**Methylmalonate-semialdehyde/malonate-semialdehyde dehydrogenase [acylating], mitochondrial (ALDH6A1), Homo sapiens (entries 1 to 259 of 1037)**

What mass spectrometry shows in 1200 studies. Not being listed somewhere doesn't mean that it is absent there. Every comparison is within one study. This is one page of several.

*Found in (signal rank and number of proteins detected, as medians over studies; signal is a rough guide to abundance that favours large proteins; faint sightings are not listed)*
* kidney tubules: #7 of 5000 (1 study)
* kidney tubulointerstitium: #14 of 6800 (1 study)
* kidney: #18 of 2700 (10 studies, middle half 10 to 24)
* kidney cortex: #24 of 4600 (2 studies, 9 to 40)
* tubulointerstitium: #22 of 1300 (1 study)
* liver spheroids: #49 of 3700 (2 studies, 28 to 70)
* induced hepatocytes: #68 of 5900 (1 study)
* hepatocytes: #54 of 3500 (7 studies, 31 to 95)
* liver: #65 of 4700 (21 studies, middle half 46 to 80)
* prostate tumor orthograft (Homo sapiens with Mus musculus): #59 of 3000 (1 study)
* differentiated neural progenitor cells: #94 of 5900 (1 study)
* primary hepatocytes: #93 of 4900 (3 studies, 38 to 95)
* HepaRG cells: #78 of 2200 (3 studies, 64 to 110)
* olfactory bulb: #98 of 3000 (2 studies, 84 to 110)
* hepatocyte spheroids: #110 of 3200 (3 studies, 76 to 120)
* skin tumor: #160 of 6500 (1 study)
* retinal pigment epithelium: #200 of 7100 (1 study)
* premotor cortex: #150 of 3700 (1 study)
* dorsolateral prefrontal cortex: #140 of 2800 (1 study)
* brainstem: #160 of 4000 (1 study)
* frontal cortex: #160 of 3500 (6 studies, 90 to 380)
* mammary xenograft tumor (Homo sapiens with Mus musculus): #260 of 8100 (1 study)
* dentate gyrus: #200 of 4900 (1 study)
* brain: #200 of 4700 (5 studies, 170 to 300)
* temporal artery: #190 of 4200 (1 study)
* substantia nigra: #170 of 3200 (4 studies, 130 to 190)
* cerebral cortex: #230 of 5500 (5 studies, 120 to 360)
* occipital artery: #220 of 4200 (1 study)
* cerebellum: #210 of 3700 (5 studies, 110 to 340)
* testis: #220 of 3900 (2 studies, 100 to 330)
* adipocytes: #220 of 3700 (2 studies, 170 to 260)
* pheochromocytoma cells: #220 of 3600 (1 study)
* metastatic pancreatic ductal adenocarcinoma tumor: #300 of 7000 (1 study)
* LNCaP cells: #250 of 5000 (8 studies, middle half 220 to 370)
* LGG275 astrocytoma cells: #270 of 5300 (1 study)
* anterior lens capsule: #270 of 5500 (1 study)
* motor cortex: #210 of 3000 (1 study)
* Huh7 cells (Homo sapiens with MERS coronavirus): #310 of 6900 (1 study)
* prefrontal cortex: #160 of 1600 (3 studies, 150 to 180)
* hepatic progenitor cells: #230 of 3400 (1 study)
* entorhinal cortex: #270 of 4800 (1 study)
* pancreas: #240 of 3600 (6 studies, 180 to 740)
* thoracic aorta: #330 of 6800 (1 study)
* medulla oblongata: #220 of 2900 (1 study)
* right atrium: #290 of 5200 (2 studies, 280 to 310)
* Huh7 cells (Homo sapiens with SARS coronavirus): #330 of 6500 (1 study)
* hippocampus: #260 of 4100 (4 studies, 140 to 480)
* iPSC-derived retinal pigment epithelium: #360 of 7600 (1 study)
* synovial membrane: #350 of 7000 (1 study)
* Purkinje cells: #250 of 3400 (1 study)
* exocrine pancreas: #330 of 5800 (2 studies, 320 to 340)
* left ventricle: #310 of 5000 (5 studies, 230 to 600)
* hepatocyte-like cells: #250 of 3300 (1 study)
* glioblastoma tumor: #250 of 3100 (1 study)
* trigeminal ganglion: #230 of 2300 (1 study)
* middle temporal gyrus: #280 of 3200 (1 study)
* right ventricle myocardium: #250 of 2600 (1 study)
* left ventricle myocardium: #260 of 2700 (2 studies, 200 to 320)
* sensorimotor cortex: #280 of 3200 (1 study)
* left atrium: #360 of 5300 (1 study)
* differentiated neurons: #290 of 3200 (1 study)
* choroid plexus organoids: #410 of 6300 (1 study)
* 1411H cells: #240 of 2100 (1 study)
* interventricular septum: #390 of 5400 (1 study)
* amygdala: #230 of 1700 (1 study)
* medulloblastoma: #480 of 7700 (2 studies, 440 to 530)
* heart left ventricle: #310 of 3100 (5 studies, 190 to 640)
* hippocampal graft (Homo sapiens with Mus musculus): #490 of 7600 (1 study)
* high-grade glioma: #330 of 3500 (2 studies, 270 to 390)
* tumor: #450 of 6200 (1 study)
* HPAF-II cells: #410 of 4900 (1 study)
* ReN-derived astrocytes: #280 of 2300 (1 study)
* temporal cortex: #410 of 4800 (2 studies, 370 to 450)
* white matter: #260 of 2000 (6 studies, 99 to 600)
* medulloblastoma tumor: #550 of 8300 (1 study)
* meninges: #320 of 2800 (2 studies, 190 to 440)
* temporal lobe: #370 of 3800 (1 study)
* acute myeloid leukemia cells: #410 of 4300 (1 study)
* occipital cortex: #380 of 3800 (1 study)
* cerebral organoids: #480 of 5700 (8 studies, middle half 380 to 690)
* jejunal enterocytes: #490 of 6200 (1 study)
* T47D cells: #410 of 4300 (8 studies, middle half 270 to 750)
* ovarian carcinoma: #420 of 4400 (1 study)
* left atrial appendage: #300 of 2200 (1 study)
* ventricular zone: #330 of 2600 (1 study)
* cerebellar cortex: #260 of 1500 (1 study)
* pancreatic neuroendocrine neoplasm: #560 of 7000 (1 study)
* valve interstitial cells: #590 of 7600 (1 study)
* craniopharyngioma: #430 of 3600 (1 study)
* retina: #450 of 4100 (2 studies, 290 to 620)
* colon goblet cells: #610 of 6800 (1 study)
* Capan-2 cells: #520 of 4900 (1 study)
* glomerulus: #300 of 1600 (6 studies, 52 to 590)
* VCaP cells: #590 of 6300 (2 studies, 450 to 730)
* cholangiocytes: #650 of 7500 (1 study)
* brown adipocytes: #420 of 3100 (1 study)
* perirhinal cortex: #530 of 4900 (1 study)
* mitral valve: #410 of 3000 (1 study)
* visceral adipose tissue: #360 of 2300 (3 studies, 170 to 520)
* cortical organoids: #540 of 4900 (4 studies, 280 to 910)
* liver microtissues: #280 of 1300 (1 study)
* stem cell-derived cardiomyocyte aggregates: #490 of 4000 (1 study)
* ABC-1 cells: #460 of 3300 (1 study)
* proximal tubular epithelial cells: #630 of 6400 (1 study)
* prostate: #400 of 2500 (4 studies, 250 to 810)
* stem cell-derived islets: #550 of 4700 (1 study)
* CA1 region of hippocampus: #590 of 5300 (1 study)
* liver metastasis: #680 of 7000 (1 study)
* prostate cancer cells: #700 of 7100 (3 studies, 220 to 2700)
* right atrial appendage: #520 of 3900 (1 study)
* iPSC-derived cardiac cells: #700 of 6800 (1 study)
* parietal cortex: #520 of 3700 (1 study)
* oocytes: #370 of 1900 (1 study)
* honeycomb cyst airway: #510 of 3500 (1 study)
* soleus muscle: #590 of 4700 (2 studies, 300 to 870)
* iPSC-derived neural cells: #780 of 8300 (1 study)
* MCF7 and T47D cells: #740 of 7400 (1 study)
* LNCaP AI cells: #710 of 6700 (1 study)
* skull bone marrow: #570 of 4300 (1 study)
* exocrine pancreas parenchyma: #430 of 2500 (1 study)
* Hep3B2.1-7 cells: #710 of 6600 (1 study)
* iPSC-derived astrocytes: #730 of 6800 (4 studies, 190 to 1900)
* germinal vesicle oocytes: #680 of 6000 (1 study)
* prostate cancer organoids: #740 of 7100 (1 study)
* iris: #470 of 2800 (1 study)
* heart: #470 of 2800 (5 studies, 350 to 690)
* ovary: #540 of 3600 (2 studies, 380 to 690)
* mobilized peripheral blood CD34+ cells: #820 of 8300 (1 study)
* HPNE cells: #640 of 4900 (1 study)
* myocardium: #480 of 2800 (1 study)
* ovarian tumor: #780 of 7300 (3 studies, 380 to 920)
* peripheral blood leukocytes: #580 of 4100 (1 study)
* vertebra bone marrow: #670 of 5400 (1 study)
* 293T cells: #800 of 7600 (1 study)
* HepG2 cells: #720 of 6200 (19 studies, middle half 400 to 1100)
* glioblastoma: #540 of 3400 (8 studies, middle half 310 to 1700)
* Merkel cell carcinoma xenograft tumor (Homo sapiens with Mus musculus): #960 of 11000 (1 study)
* colon: #620 of 4300 (8 studies, middle half 490 to 770)
* cartilage chondrocytes: #520 of 3100 (1 study)
* DKFZ-BT66 cells: #710 of 5700 (1 study)
* patient-derived glioblastoma cells: #600 of 4100 (1 study)
* NCI-H660 cells: #920 of 9500 (1 study)
* 2-cell embryo: #740 of 6100 (1 study)
* WaGa cells (Homo sapiens with Merkel cell polyomavirus): #610 of 4200 (1 study)
* leukemic stem/progenitor cells: #840 of 7800 (1 study)
* glomeruli: #590 of 3800 (2 studies, 220 to 960)
* muscle-tendon tissue: #520 of 3000 (1 study)
* TEX cells: #780 of 6800 (1 study)
* endometrium: #600 of 4000 (1 study)
* C3A cells: #570 of 3400 (1 study)
* breast tumor: #620 of 4100 (7 studies, 200 to 1100)
* 293T cells (Homo sapiens with Severe acute respiratory syndrome coronavirus 2): #840 of 7600 (1 study)
* DKFZ-BT40 cells: #730 of 5600 (1 study)
* ileum: #580 of 3500 (1 study)
* telencephalic organoids: #760 of 5900 (1 study)
* BT-474 cells: #760 of 5800 (4 studies, 250 to 1600)
* SNU-423 cells: #810 of 6600 (1 study)
* breast: #650 of 4200 (4 studies, 520 to 760)
* cardiac microtissue: #580 of 3300 (1 study)
* liver endothelial cells: #920 of 8400 (1 study)
* mesangial cells: #830 of 6800 (1 study)
* iPSC-derived dopaminergic neurons: #940 of 8800 (1 study)
* pancreatic duct-like organoids: #730 of 5200 (2 studies, 530 to 930)
* bone marrow plasma cells: #720 of 4900 (2 studies, 180 to 1200)
* LS180 cells: #1100 of 11000 (1 study)
* cardiac organoids: #740 of 5200 (2 studies, 520 to 980)
* meningioma: #420 of 1600 (2 studies, 230 to 610)
* AML cells: #810 of 6000 (3 studies, 460 to 980)
* articular chondrocytes: #890 of 7200 (1 study)
* synovial fibroblasts: #810 of 6000 (1 study)
* pericytes: #860 of 6500 (1 study)
* peripheral blood AML blasts: #790 of 5500 (1 study)
* endothelial colony forming cells: #970 of 8300 (1 study)
* lung tumor: #810 of 5700 (4 studies, 710 to 1100)
* transplanted colon organoids: #750 of 4700 (1 study)
* metastatic tumor: #500 of 2100 (1 study)
* nasal mucosa: #540 of 2400 (2 studies, 500 to 590)
* astrocytes (Homo sapiens with Human immunodeficiency virus 1 with Severe acute respiratory syndrome coronavirus 2): #830 of 5600 (1 study)
* pelvis bone marrow: #820 of 5500 (1 study)
* kidney organoids: #690 of 3800 (2 studies, 370 to 1000)
* chronic lymphocytic leukemia cells: #690 of 3800 (3 studies, 480 to 700)
* Caco-2 cells: #780 of 4900 (6 studies, 210 to 2000)
* hESC-derived organoids: #950 of 7200 (1 study)
* brain capillary: #220 of 390 (1 study)
* skin mast cells: #610 of 2900 (1 study)
* cultured adipocytes: #880 of 6000 (1 study)
* iPSC-derived astrocytes (Homo sapiens with JC polyomavirus): #990 of 7600 (1 study)
* adrenal gland: #900 of 6300 (3 studies, 880 to 1100)
* AML blasts: #870 of 5800 (2 studies, 860 to 880)
* cardiac endothelial cells: #1100 of 8400 (1 study)
* iPSC-derived cardiomyocytes: #780 of 4600 (8 studies, middle half 620 to 860)
* B cells: #800 of 4900 (2 studies, 440 to 1200)
* lung adenocarcinoma cells: #980 of 7100 (2 studies, 940 to 1000)
* CD34+ hematopoietic stem/progenitor cells: #970 of 7000 (1 study)
* KM12L4a cells: #870 of 5600 (1 study)
* intestine: #570 of 2400 (2 studies, 390 to 750)
* thyroid gland: #740 of 4000 (3 studies, 660 to 800)
* GSC456 glioblastoma stem cells: #990 of 7000 (1 study)
* peripheral blood leukemia cells: #890 of 5600 (3 studies, 760 to 1200)
* embryoid bodies: #1000 of 7200 (1 study)
* subcutaneous adipose tissue: #670 of 3100 (4 studies, 200 to 1000)
* colorectal adenoma: #870 of 5200 (2 studies, 780 to 960)
* Ishikawa cells: #880 of 5400 (2 studies, 720 to 1000)
* Caco-2 cells (Homo sapiens with Severe acute respiratory syndrome coronavirus 2): #860 of 5100 (4 studies, 640 to 1200)
* lentoid bodies: #1100 of 8700 (1 study)
* blood outgrowth endothelial cells: #1100 of 8300 (1 study)
* colon mucosa: #750 of 3700 (4 studies, 670 to 790)
* ileal surface epithelium: #400 of 1100 (1 study)
* cervical squamous cell carcinoma cells: #980 of 6300 (1 study)
* adipose tissue mast cells: #670 of 3000 (1 study)
* mammary epithelial and breast cancer cell lines: #820 of 4300 (1 study)
* naive T cells: #920 of 5400 (1 study)
* renal proximal tubular epithelial cells: #1100 of 7500 (1 study)
* iPSC-derived podocytes: #740 of 3400 (1 study)
* dental pulp: #370 of 870 (1 study)
* uterosacral ligament: #370 of 870 (1 study)
* low-grade serous ovarian carcinoma cell lines: #940 of 5500 (1 study)
* kidney endothelial cells: #1200 of 8500 (1 study)
* peripheral nerve: #270 of 450 (1 study)
* stem cell-derived cerebral organoids: #960 of 5600 (1 study)
* diffuse intrinsic pontine glioma cells: #740 of 3300 (1 study)
* brain organoids (Homo sapiens with Oropouche virus): #930 of 5200 (1 study)
* astrocytes (Homo sapiens with Severe acute respiratory syndrome coronavirus 2): #960 of 5600 (1 study)
* brainstem organoids: #710 of 3000 (1 study)
* CD4+CCR6+ T cells: #920 of 5000 (1 study)
* vestibular schwannoma: #300 of 530 (1 study)
* pericytes (Homo sapiens with Human immunodeficiency virus 1 with Severe acute respiratory syndrome coronavirus 2): #1100 of 6500 (1 study)
* adrenal medulla: #640 of 2400 (1 study)
* pancreatic islets: #900 of 4700 (3 studies, 160 to 900)
* pelvis: #970 of 5400 (1 study)
* Huh7 cells (Homo sapiens with Severe acute respiratory syndrome coronavirus 2): #1000 of 5900 (2 studies, 210 to 1800)
* A431 cells: #1200 of 7900 (3 studies, 900 to 1200)
* RMG-1 cells: #670 of 2500 (1 study)
* vertebra: #1000 of 5700 (1 study)
* prostate tumor xenograft: #510 of 1500 (1 study)
* iPSC-derived neurons: #1100 of 6800 (6 studies, 670 to 2900)
* KM12C cells: #1100 of 6800 (1 study)
* PeTa cells: #820 of 3700 (1 study)
* NCI-H929 cells: #1300 of 8500 (1 study)
* intervertebral disc: #510 of 1400 (1 study)
* D283 Med cells: #1400 of 9600 (1 study)
* UPMM2 cells: #760 of 3000 (1 study)
* UPMM3 cells: #790 of 3200 (1 study)
* iPSC-derived neuronal cells: #1200 of 7600 (1 study)
* renal proximal tubular epithelial cells (Homo sapiens with BK polyomavirus): #1200 of 7500 (1 study)
* colon submucosa/wall: #770 of 3000 (1 study)
* pericytes (Homo sapiens with Severe acute respiratory syndrome coronavirus 2): #1100 of 6500 (1 study)
* OVCAR-3 cells: #1200 of 7300 (3 studies, 1100 to 2000)
* brain endothelial cells: #1300 of 8500 (1 study)
* peripheral blood mononuclear cells: #1100 of 6100 (4 studies, 340 to 1800)
* fibroblasts (Homo sapiens with Human betaherpesvirus 5): #1200 of 6900 (1 study)
* pancreatic cancer cells: #1100 of 5900 (2 studies, 770 to 1400)
* induced neurons: #1200 of 6700 (4 studies, 1100 to 1300)
* memory T cells: #1100 of 5500 (1 study)
* MKL-1 cells (Homo sapiens with Merkel cell polyomavirus): #900 of 3900 (1 study)
* ME-1 cells: #1100 of 5800 (1 study)
* brain parenchyma: #340 of 570 (1 study)
* skull: #940 of 4200 (2 studies, 790 to 1100)
* 22Rv1 cells: #1000 of 5100 (9 studies, middle half 670 to 1400)